== Protein content of human MCF7 breast cancer cells carrying a non-targeting guide (rows 1–369 of 8876) ==

MCF7 is an estrogen receptor-positive, HER2-negative human breast cancer cell line widely used as a model of hormone receptor-positive breast cancer. These cells stably carry a non-targeting control guide RNA construct and served as the reference for a NANS knockdown experiment. Whole-cell lysates were analysed by label-free data-independent acquisition mass spectrometry.

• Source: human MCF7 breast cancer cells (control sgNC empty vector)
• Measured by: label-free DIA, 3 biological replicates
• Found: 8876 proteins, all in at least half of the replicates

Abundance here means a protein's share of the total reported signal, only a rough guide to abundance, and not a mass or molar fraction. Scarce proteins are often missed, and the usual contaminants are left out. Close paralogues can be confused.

rank,gene,name,amount (ppm)
1,KRT8,"Keratin, type II cytoskeletal 8",18000
2,ACTG1,"Actin, cytoplasmic 2",13000
3,HSP90AB1,Heat shock protein HSP 90-beta,11000
4,MIF,Macrophage migration inhibitory factor,11000
5,KRT19,"Keratin, type I cytoskeletal 19",11000
6,ALDOA,Fructose-bisphosphate aldolase A,8000
7,KRT18,"Keratin, type I cytoskeletal 18",7800
8,H1-3,Histone H1.3,7600
9,H4C1,Histone H4,7400
10,ENO1,Alpha-enolase,6400
11,HNRNPA2B1,Heterogeneous nuclear ribonucleoproteins A2/B1,6000
12,FASN,Fatty acid synthase,5200
13,ATP5F1B,"ATP synthase F(1) complex subunit beta, mitochondrial",4900
14,RPL12,Large ribosomal subunit protein uL11,4900
15,PRDX1,Peroxiredoxin-1,4600
16,GAPD,Peptidyl-cysteine S-nitrosylase GAPDH,4600
17,MDH2,"Malate dehydrogenase, mitochondrial",4500
18,YWHAZ,14-3-3 protein zeta/delta,4300
19,HSPA8,Heat shock cognate 71 kDa protein,4200
20,RPS8,Small ribosomal subunit protein eS8,4000
21,HNRNPA1,Heterogeneous nuclear ribonucleoprotein A1,4000
22,RPLP2,Large ribosomal subunit protein P2,3900
23,PFN1,Profilin-1,3800
24,HSPD1,"60 kDa heat shock protein, mitochondrial",3800
25,PKM,Pyruvate kinase PKM,3600
26,ATP5F1A,"ATP synthase F(1) complex subunit alpha, mitochondrial",3500
27,RPS25,Small ribosomal subunit protein eS25,3300
28,CS,"Citrate synthase, mitochondrial",3200
29,TUBB,Tubulin beta chain,3100
30,PCBP1,Poly(rC)-binding protein 1,3100
31,EEF2,Elongation factor 2,3000
32,SLC3A2,Amino acid transporter heavy chain SLC3A2,3000
33,RPL23A,Large ribosomal subunit protein uL23,2900
34,HSPA1B,Heat shock 70 kDa protein 1B,2900
35,PPIA,Peptidyl-prolyl cis-trans isomerase A,2900
36,TUBA1C,Tubulin alpha-1C chain,2800
37,RPL26,Large ribosomal subunit protein uL24,2700
38,HMGB1,High mobility group protein B1,2700
39,HSP90AA1,Heat shock protein HSP 90-alpha,2600
40,HSPB1,Heat shock protein beta-1,2600
41,PCBP2,Poly(rC)-binding protein 2,2600
42,SLC25A5,ADP/ATP translocase 2,2500
43,STIP1,Stress-induced-phosphoprotein 1,2500
44,RPL18,Large ribosomal subunit protein eL18,2500
45,HSPA9,"Stress-70 protein, mitochondrial",2400
46,RAB14,Ras-related protein Rab-14,2400
47,HSPA5,Endoplasmic reticulum chaperone BiP,2400
48,G6PD,Glucose-6-phosphate 1-dehydrogenase,2400
49,SLC25A3,Solute carrier family 25 member 3,2400
50,RAB1B,Ras-related protein Rab-1B,2300
51,NME1,Nucleoside diphosphate kinase A,2300
52,NCL,Nucleolin,2300
53,CANX,Calnexin,2300
54,CTSD,Cathepsin D,2200
55,H2AX,Histone H2AX,2200
56,HSPE1,"10 kDa heat shock protein, mitochondrial",2200
57,RPL6,Large ribosomal subunit protein eL6,2100
58,PDIA4,Protein disulfide-isomerase A4,2100
59,PEBP1,Phosphatidylethanolamine-binding protein 1,2000
60,TAGLN2,Transgelin-2,2000
61,RPS27A,Ubiquitin-ribosomal protein eS31 fusion protein,2000
62,RPS14,Small ribosomal subunit protein uS11,2000
63,SLC7A5,Large neutral amino acids transporter small subunit 1,2000
64,PRDX6,Peroxiredoxin-6,2000
65,YA61,Drug-sensitive protein 1,1900
66,ARF5,ADP-ribosylation factor 5,1900
67,CKMT1A,"Creatine kinase U-type, mitochondrial",1900
68,RPL22,Large ribosomal subunit protein eL22,1900
69,H1-5,Histone H1.5,1900
70,H2AZ1/H2AZ2,Histone H2A.Z,1900
71,RPL7A,Large ribosomal subunit protein eL8,1900
72,HNRNPAB,Heterogeneous nuclear ribonucleoprotein A/B,1800
73,RPLP0,Large ribosomal subunit protein uL10,1700
74,ARF4,ADP-ribosylation factor 4,1700
75,RAN,GTP-binding nuclear protein Ran,1600
76,PDIA6,Protein disulfide-isomerase A6,1600
77,RPL13,Large ribosomal subunit protein eL13,1600
78,TALDO1,Transaldolase,1600
79,RPS19,Small ribosomal subunit protein eS19,1600
80,RPS12,Small ribosomal subunit protein eS12,1600
81,RPS18,Small ribosomal subunit protein uS13,1600
82,RPS6,Small ribosomal subunit protein eS6,1500
83,COX4I1,"Cytochrome c oxidase subunit 4 isoform 1, mitochondrial",1500
84,EEF1D,Elongation factor 1-delta,1500
85,RPS9,Small ribosomal subunit protein uS4,1500
86,PTGES3,Prostaglandin E synthase 3,1500
87,RACK1,Small ribosomal subunit protein RACK1,1500
88,CALR,Calreticulin,1500
89,AHCY,Adenosylhomocysteinase,1500
90,IDH2,"Isocitrate dehydrogenase [NADP], mitochondrial",1500
91,RPSA,Small ribosomal subunit protein uS2,1500
92,EEF1G,Elongation factor 1-gamma,1400
93,RPS3,Small ribosomal subunit protein uS3,1400
94,EEF1B2,Elongation factor 1-beta,1400
95,ACTN4,Alpha-actinin-4,1400
96,YWHAB,14-3-3 protein beta/alpha,1400
97,EEF1A1,Elongation factor 1-alpha 1,1400
98,RPL36,Large ribosomal subunit protein eL36,1400
99,COX5B,"Cytochrome c oxidase subunit 5B, mitochondrial",1400
100,PDIA3,Protein disulfide-isomerase A3,1400
101,PPIB,Peptidyl-prolyl cis-trans isomerase B,1400
102,HNRNPC,Heterogeneous nuclear ribonucleoproteins C1/C2,1400
103,PABPC1,Polyadenylate-binding protein 1,1400
104,SOD1,Superoxide dismutase [Cu-Zn],1300
105,APRT,Adenine phosphoribosyltransferase,1300
106,RPL10A,Large ribosomal subunit protein uL1,1300
107,PGK1,Phosphoglycerate kinase 1,1300
108,DDX17,Probable ATP-dependent RNA helicase DDX17,1300
109,CRABP2,Cellular retinoic acid-binding protein 2,1300
110,HNRNPU,Heterogeneous nuclear ribonucleoprotein U,1300
111,C1QBP,"Complement component 1 Q subcomponent-binding protein, mitochondrial",1300
112,SRSF3,Serine/arginine-rich splicing factor 3,1300
113,MYL6,Myosin light polypeptide 6,1300
114,TPM4,Tropomyosin alpha-4 chain,1300
115,PRKCSH,Glucosidase 2 subunit beta,1300
116,RPL34,Large ribosomal subunit protein eL34,1300
117,RAB7A,Ras-related protein Rab-7a,1300
118,HSP90B1,Endoplasmin,1300
119,PA2G4,Proliferation-associated protein 2G4,1300
120,HNRNPM,Heterogeneous nuclear ribonucleoprotein M,1300
121,SRSF1,Serine/arginine-rich splicing factor 1,1200
122,GNAS,Guanine nucleotide-binding protein G(s) subunit alpha isoforms short,1200
123,TKT,Transketolase,1200
124,EIF4A1,Eukaryotic initiation factor 4A-I,1200
125,PHGDH,D-3-phosphoglycerate dehydrogenase,1200
126,SUMO2,Small ubiquitin-related modifier 2,1200
127,LMNA,Prelamin-A/C,1200
128,RHOC,Rho-related GTP-binding protein RhoC,1200
129,LETM1,Mitochondrial proton/calcium exchanger protein,1200
130,HNRNPH1,Heterogeneous nuclear ribonucleoprotein H,1200
131,HNRNPD,Heterogeneous nuclear ribonucleoprotein D0,1200
132,TPI1,Triosephosphate isomerase,1200
133,ILF3,Interleukin enhancer-binding factor 3,1200
134,TPT1,Translationally-controlled tumor protein,1200
135,XRCC6,X-ray repair cross-complementing protein 6,1100
136,TMPO,"Lamina-associated polypeptide 2, isoform alpha",1100
137,ATIC,Bifunctional purine biosynthesis protein ATIC,1100
138,RPL13A,Large ribosomal subunit protein uL13,1100
139,RNH1,Ribonuclease inhibitor,1100
140,RPN1,Dolichyl-diphosphooligosaccharide--protein glycosyltransferase subunit 1,1100
141,PAICS,Bifunctional phosphoribosylaminoimidazole carboxylase/phosphoribosylaminoimidazole succinocarboxamide synthetase,1100
142,FAM120A,Constitutive coactivator of PPAR-gamma-like protein 1,1100
143,NACA,"Nascent polypeptide-associated complex subunit alpha, muscle-specific form",1100
144,HNRPA3,"Heterogeneous nuclear ribonucleoprotein A3, isoform CRA_a",1100
145,HNRNPH2,Heterogeneous nuclear ribonucleoprotein H2,1100
146,VDAC1,Non-selective voltage-gated ion channel VDAC1,1100
147,SNU13,NHP2-like protein 1,1000
148,GAPDH,Glyceraldehyde-3-phosphate dehydrogenase,1000
149,PSMC2,26S proteasome regulatory subunit 7,1000
150,TMSB10,Thymosin beta-10,1000
151,HNRNPK,Heterogeneous nuclear ribonucleoprotein K,1000
152,NQO1,NAD(P)H dehydrogenase [quinone] 1,1000
153,ANP32B,Acidic leucine-rich nuclear phosphoprotein 32 family member B,1000
154,PRDX2,Peroxiredoxin-2,1000
155,NHERF1,Na(+)/H(+) exchange regulatory cofactor NHE-RF1,1000
156,MDH1,"Malate dehydrogenase, cytoplasmic",990
157,PSMA1,Proteasome subunit alpha type-1,990
158,ARF3,ADP-ribosylation factor 3,980
159,PHB2,Prohibitin-2,970
160,LRRC59,Leucine-rich repeat-containing protein 59,960
161,CLIC1,Chloride intracellular channel protein 1,950
162,KARS1,Lysine--tRNA ligase,950
163,GLO1,Lactoylglutathione lyase,950
164,SHMT2,"Serine hydroxymethyltransferase, mitochondrial",950
165,ATP5PD,"ATP synthase peripheral stalk subunit d, mitochondrial",950
166,DHX9,ATP-dependent RNA helicase A,940
167,CCT4,T-complex protein 1 subunit delta,940
168,YWHAE,14-3-3 protein epsilon,940
169,MTHFD1,"C-1-tetrahydrofolate synthase, cytoplasmic",930
170,PHB1,Prohibitin 1,930
171,SRSF7,Serine/arginine-rich splicing factor 7,930
172,ETFB,Electron transfer flavoprotein subunit beta,920
173,SLC1A5,Neutral amino acid transporter B(0),920
174,ATG9A,Autophagy-related protein 9A,910
175,PRDX5,"Peroxiredoxin-5, mitochondrial",910
176,VCP,Transitional endoplasmic reticulum ATPase,910
177,DDX5,Probable ATP-dependent RNA helicase DDX5,910
178,S100A13,Protein S100-A13,900
179,PGRMC1,Membrane-associated progesterone receptor component 1,890
180,APMAP,Adipocyte plasma membrane-associated protein,890
181,XRCC5,X-ray repair cross-complementing protein 5,880
182,RPL27A,Large ribosomal subunit protein uL15,870
183,ECHS1,"Enoyl-CoA hydratase, mitochondrial",870
184,RPL30,Large ribosomal subunit protein eL30,870
185,SRSF9,Serine/arginine-rich splicing factor 9,870
186,RUVBL1,RuvB-like 1,870
187,HMGB3,High mobility group protein B3,860
188,SSR1,Translocon-associated protein subunit alpha,850
189,RUVBL2,RuvB-like 2,850
190,UBA1,Ubiquitin-like modifier-activating enzyme 1,850
191,SETX,Probable helicase senataxin,840
192,PSMC1,26S proteasome regulatory subunit 4,840
193,TOP1,DNA topoisomerase 1,840
194,RPS4X,"Small ribosomal subunit protein eS4, X isoform",840
195,ATP1B1,Sodium/potassium-transporting ATPase subunit beta-1,830
196,HNRNPR,Heterogeneous nuclear ribonucleoprotein R,830
197,PPA1,Inorganic pyrophosphatase,830
198,ST13,Hsc70-interacting protein,830
199,CCT7,T-complex protein 1 subunit eta,830
200,DBI,Acyl-CoA-binding protein,830
201,CCT2,T-complex protein 1 subunit beta,830
202,PPM1G,Protein phosphatase 1G,830
203,TRAP1,"Heat shock protein 75 kDa, mitochondrial",820
204,IDH1,Isocitrate dehydrogenase [NADP] cytoplasmic,820
205,BLVRB,Flavin reductase (NADPH),810
206,YWHAQ,14-3-3 protein theta,810
207,YWHAG,14-3-3 protein gamma,810
208,SF3B2,Splicing factor 3B subunit 2,810
209,MRPL12,Large ribosomal subunit protein bL12m,810
210,GPI,Glucose-6-phosphate isomerase,810
211,DDX21,Nucleolar RNA helicase 2,810
212,CCT3,T-complex protein 1 subunit gamma,810
213,RPS10,Small ribosomal subunit protein eS10,800
214,EIF3H,Eukaryotic translation initiation factor 3 subunit H,800
215,ANXA5,Annexin A5,800
216,FUBP1,Far upstream element-binding protein 1,800
217,LRPPRC,"Leucine-rich PPR motif-containing protein, mitochondrial",800
218,VDAC2,Non-selective voltage-gated ion channel VDAC2,790
219,RPL11,Large ribosomal subunit protein uL5,790
220,RPS23,Small ribosomal subunit protein uS12,790
221,ATP5MG,"ATP synthase F(0) complex subunit g, mitochondrial",780
222,DCTPP1,dCTP pyrophosphatase 1,780
223,FLNA,Filamin-A,780
224,ECH1,"Delta(3,5)-Delta(2,4)-dienoyl-CoA isomerase, mitochondrial",780
225,MYL12B/MYL12A,Myosin regulatory light chain 12B,780
226,SFXN1,Sideroflexin-1,780
227,PLS3,Plastin-3,780
228,IFITM3,Interferon-induced transmembrane protein 3,780
229,RPS16,Small ribosomal subunit protein uS9,780
230,RPL35,Large ribosomal subunit protein uL29,770
231,SNRPD2,Small nuclear ribonucleoprotein Sm D2,770
232,AHSA1,Activator of 90 kDa heat shock protein ATPase homolog 1,770
233,RPL23,Large ribosomal subunit protein uL14,770
234,ATP1A1,Sodium/potassium-transporting ATPase subunit alpha-1,770
235,EIF4H,Eukaryotic translation initiation factor 4H,760
236,NME2,Nucleoside diphosphate kinase B,760
237,PSAP,Prosaposin,760
238,RPL32,Large ribosomal subunit protein eL32,750
239,RPL5,Large ribosomal subunit protein uL18,750
240,DECR1,"2,4-dienoyl-CoA reductase [(3E)-enoyl-CoA-producing], mitochondrial",740
241,TRIM28,Transcription intermediary factor 1-beta,730
242,MTDH,Protein LYRIC,730
243,FKBP1A,Peptidyl-prolyl cis-trans isomerase FKBP1A,730
244,RAP1A,Ras-related protein Rap-1A,730
245,ILF2,Interleukin enhancer-binding factor 2,720
246,HSPA6,Heat shock 70 kDa protein 6,720
247,SYPL1,Synaptophysin-like protein 1,720
248,CAPNS1,Calpain small subunit 1,720
249,MTCH2,Mitochondrial carrier homolog 2,710
250,RPL9,Large ribosomal subunit protein uL6,710
251,ERP29,Endoplasmic reticulum resident protein 29,710
252,STMN1,Stathmin,710
253,SND1,Staphylococcal nuclease domain-containing protein 1,700
254,RHOA,Transforming protein RhoA,700
255,GNB2,Guanine nucleotide-binding protein G(I)/G(S)/G(T) subunit beta-2,700
256,IARS1,"Isoleucine--tRNA ligase, cytoplasmic",700
257,DKFZp686J1372,Tropomyosin 3,700
258,NPM1,Nucleophosmin,700
259,PSME1,Proteasome activator complex subunit 1,700
260,AK2,"Adenylate kinase 2, mitochondrial",700
261,CFL1,Cofilin-1,700
262,PFKP,"ATP-dependent 6-phosphofructokinase, platelet type",690
263,ACLY,ATP-citrate synthase,690
264,GSR,"Glutathione reductase, mitochondrial",690
265,OK/KNS-cl.6,Ribosomal protein S2,690
266,UQCRFS1,"Cytochrome b-c1 complex subunit Rieske, mitochondrial",680
267,CALU,Calumenin,680
268,RPS3A,Small ribosomal subunit protein eS1,680
269,RPS15A,Small ribosomal subunit protein uS8,680
270,UBE2N,Ubiquitin-conjugating enzyme E2 N,680
271,SEC61B,Protein transport protein Sec61 subunit beta,680
272,CBR1,Carbonyl reductase [NADPH] 1,670
273,PARP1,Poly [ADP-ribose] polymerase 1,670
274,AARS1,"Alanine--tRNA ligase, cytoplasmic",670
275,PCNA,Proliferating cell nuclear antigen,670
276,HNRNPF,Heterogeneous nuclear ribonucleoprotein F,670
277,MACROH2A1,Core histone macro-H2A.1,670
278,ARCN1,Coatomer subunit delta,670
279,ATP5PO,"ATP synthase peripheral stalk subunit OSCP, mitochondrial",660
280,CCT8,T-complex protein 1 subunit theta,660
281,CPT1A,"Carnitine O-palmitoyltransferase 1, liver isoform",660
282,RPS2,Small ribosomal subunit protein uS5,660
283,CSE1L,Exportin-2,660
284,ATP5PB,"ATP synthase peripheral stalk subunit b, mitochondrial",650
285,AHNAK,Neuroblast differentiation-associated protein AHNAK,650
286,USP8,Ubiquitin carboxyl-terminal hydrolase 8,650
287,FKBP4,Peptidyl-prolyl cis-trans isomerase FKBP4,650
288,PGRMC2,Membrane-associated progesterone receptor component 2,650
289,DDX39B,Spliceosome RNA helicase DDX39B,650
290,RPL29,Large ribosomal subunit protein eL29,650
291,HSPA4,Heat shock 70 kDa protein 4,640
292,LGALS1,Galectin-1,640
293,PRDX4,Peroxiredoxin-4,640
294,DNAJB4,DnaJ homolog subfamily B member 4,630
295,GDI2,Rab GDP dissociation inhibitor beta,630
296,DDOST,Dolichyl-diphosphooligosaccharide--protein glycosyltransferase 48 kDa subunit,630
297,SRRM2,Serine/arginine repetitive matrix protein 2,630
298,PSMC3,26S proteasome regulatory subunit 6A,630
299,RPS13,Small ribosomal subunit protein uS15,630
300,CPNE3,Copine-3,630
301,TXNL1,Thioredoxin-like protein 1,630
302,RBMX,"RNA-binding motif protein, X chromosome",630
303,OLA1,Obg-like ATPase 1,630
304,LMAN2,Vesicular integral-membrane protein VIP36,620
305,SKP1,S-phase kinase-associated protein 1,620
306,NAMPT,Nicotinamide phosphoribosyltransferase,620
307,COX6C,Cytochrome c oxidase subunit 6C,620
308,PRPF19,Pre-mRNA-processing factor 19,620
309,PSME2,Proteasome activator complex subunit 2,620
310,SERPINH1,Serpin H1,620
311,S100A11,Protein S100-A11,620
312,H2BC11/H2BC17/H2BC3/…,Histone H2B type 1-J,620
313,EIF5B,Eukaryotic translation initiation factor 5B,620
314,SRM,Spermidine synthase,620
315,ESD,S-formylglutathione hydrolase,620
316,YBX1,Y-box-binding protein 1,620
317,NARS1,"Asparagine--tRNA ligase, cytoplasmic",620
318,UBQLN4,Ubiquilin-4,610
319,FAM162A,Protein FAM162A,610
320,UGDH,UDP-glucose 6-dehydrogenase,610
321,GANAB,Neutral alpha-glucosidase AB,610
322,RPL24,Large ribosomal subunit protein eL24,610
323,ELAVL1,ELAV-like protein 1,610
324,CYB5R3,NADH-cytochrome b5 reductase 3,610
325,GCA,Grancalcin,610
326,SSBP1,"Single-stranded DNA-binding protein, mitochondrial",610
327,PRKDC,DNA-dependent protein kinase catalytic subunit,600
328,PLEC,Plectin,600
329,DSTN,Destrin,600
330,EIF5A,Eukaryotic translation initiation factor 5A-1,600
331,NONO,Non-POU domain-containing octamer-binding protein,600
332,EIF6,Eukaryotic translation initiation factor 6,600
333,ETF1,Eukaryotic peptide chain release factor subunit 1,600
334,ARPC2,Actin-related protein 2/3 complex subunit 2,600
335,COX6B1,Cytochrome c oxidase subunit 6B1,590
336,MARK2,Serine/threonine-protein kinase MARK2,590
337,H3-7,Histone H3-7,590
338,YWHAH,14-3-3 protein eta,590
339,SF3B3,Splicing factor 3B subunit 3,590
340,RAC1,Ras-related C3 botulinum toxin substrate 1,590
341,ATP5F1C,"ATP synthase F(1) complex subunit gamma, mitochondrial",590
342,TUFM,"Elongation factor Tu, mitochondrial",590
343,PRDX3,"Thioredoxin-dependent peroxide reductase, mitochondrial",580
344,RPL38,Large ribosomal subunit protein eL38,580
345,ACO2,"Aconitate hydratase, mitochondrial",580
346,TMEM205,Transmembrane protein 205,580
347,ALDH7A1,Alpha-aminoadipic semialdehyde dehydrogenase,580
348,ALDOC,Fructose-bisphosphate aldolase C,580
349,MYBBP1A,Myb-binding protein 1A,580
350,LDHA,L-lactate dehydrogenase A chain,580
351,CAND1,Cullin-associated NEDD8-dissociated protein 1,580
352,SYNCRIP,Heterogeneous nuclear ribonucleoprotein Q,580
353,RPL15,Large ribosomal subunit protein eL15,570
354,SPPL2A,Signal peptide peptidase-like 2A,570
355,FTH1,Ferritin heavy chain,570
356,SAR1B,Small COPII coat GTPase SAR1B,570
357,FUS,RNA-binding protein FUS,560
358,PAK2,Serine/threonine-protein kinase PAK 2,560
359,FDPS,Farnesyl pyrophosphate synthase,560
360,ANXA2,Annexin A2,560
361,ATP2A2,Sarcoplasmic/endoplasmic reticulum calcium ATPase 2,560
362,MYH9,Myosin-9,560
363,PSMB1,Proteasome subunit beta type-1,560
364,VAPA,Vesicle-associated membrane protein-associated protein A,550
365,CCT6A,T-complex protein 1 subunit zeta,550
366,GYG1,Glycogenin-1,550
367,RPL14,Large ribosomal subunit protein eL14,550
368,PAFAH1B3,Platelet-activating factor acetylhydrolase IB subunit alpha1,550
369,LCP1,Plastin-2,550

Keratins 8, 18 and 19, the simple-epithelial keratins typical of luminal breast cancer cells, rank among the most abundant proteins, alongside actin, HSP90, glycolytic enzymes, histones and ribosomal proteins. Fatty acid synthase is also prominent, consistent with the lipogenic character of MCF7 cells.